## Nup133 (Nuclear pore complex protein Nup133) in Rattus norvegicus

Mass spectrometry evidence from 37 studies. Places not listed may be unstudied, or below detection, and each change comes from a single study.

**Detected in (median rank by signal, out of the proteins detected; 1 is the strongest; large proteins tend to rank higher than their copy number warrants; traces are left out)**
* heart primordium  no. 770 of 7200 (1 study)
* primitive heart tube  no. 1000 of 7100 (1 study)
* neurointermediate lobe of pituitary  no. 1500 of 7400 (2 studies, 870 to 2100)
* Sertoli cells  no. 1200 of 4400 (1 study)
* astrocytes  no. 1200 of 3700 (1 study)
* R28 cells  no. 1300 of 4200 (1 study)
* INS-1E cells  no. 2000 of 10000 (1 study)
* RCS cells  no. 1200 of 3400 (1 study)
* thymus  no. 1500 of 3800 (1 study)
* cardiomyocyte-neuron co-culture  no. 1400 of 2500 (1 study)
* lung  no. 2500 of 7600 (2 studies, 2400 to 2600)
* atrial cardiomyocytes  no. 1900 of 4400 (1 study)
* ovary  no. 1400 of 2400 (1 study)
* prostate  no. 1900 of 3900 (1 study)
* liver  no. 2300 of 5200 (2 studies, 1800 to 2700)
* bone marrow mesenchymal stromal cells  no. 2700 of 7300 (1 study)
* NR8383 cells  no. 2400 of 6000 (1 study)
* spermatocytes  no. 2100 of 4300 (1 study)
* right atrium  no. 2500 of 5700 (1 study)
* spinal cord  no. 2800 of 6900 (2 studies, 2700 to 2900)
* left atrium  no. 2500 of 5600 (1 study)
* right ventricle  no. 2500 of 5300 (1 study)
* left ventricle  no. 2600 of 5400 (1 study)
* testis  no. 2700 of 5600 (1 study)
* cardiomyocytes  no. 2700 of 5500 (1 study)
* PC12 cells  no. 2200 of 3600 (1 study)
* cortical neurons  no. 2600 of 4700 (1 study)
* INS-1 cells  no. 2800 of 5000 (1 study)
* glomerulus  no. 3200 of 6200 (1 study)
* spermatids  no. 2800 of 4200 (1 study)
* heart  no. 3500 of 6500 (2 studies, 2700 to 4300)
* kidney tubules  no. 3400 of 5900 (1 study)
* nucleus accumbens  no. 3400 of 5900 (2 studies, 3100 to 3700)
* submandibular gland  no. 3100 of 4700 (1 study)
* kidney  no. 3900 of 7300 (3 studies, 3300 to 4500)
* hippocampus  no. 4200 of 8500 (2 studies, 3400 to 5000)
* cultured neuronal cells  no. 3700 of 6300 (1 study)

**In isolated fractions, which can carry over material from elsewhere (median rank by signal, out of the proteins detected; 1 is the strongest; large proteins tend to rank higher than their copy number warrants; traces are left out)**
* INS-1E cells, nucleus  no. 210 of 9300 (1 study)
* L6 myoblasts, membranes  no. 1200 of 6200 (1 study)

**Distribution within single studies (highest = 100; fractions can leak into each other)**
* fractions of INS-1E cells: nucleus 100, whole 4, cytoplasm 1, membranes 1

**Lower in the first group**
* BPH model (castration plus testosterone propionate) vs sham operation, in ventral prostate of adult male Sprague-Dawley rats: 4-fold (n=3)

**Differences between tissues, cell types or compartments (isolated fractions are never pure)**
* cytoplasm vs total lysate, in Rattus norvegicus INS-1E cells: 8.6-fold lower (n=3)
* membrane fraction vs total lysate, in Rattus norvegicus INS-1E cells: 17-fold lower (n=3)
* nucleus vs total lysate, in Rattus norvegicus INS-1E cells: 22-fold higher (n=3)
* testis vs kidney, in Rattus norvegicus: 1.5-fold higher (n=4)

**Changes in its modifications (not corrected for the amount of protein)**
* S500 phosphorylation (D3Z8B2): myocardial hypertrophy and fibrosis model vs control, in rat cardiac cells in an in vitro model of myocardial hypertrophy and fibrosis: 1.7-fold lower (n=3)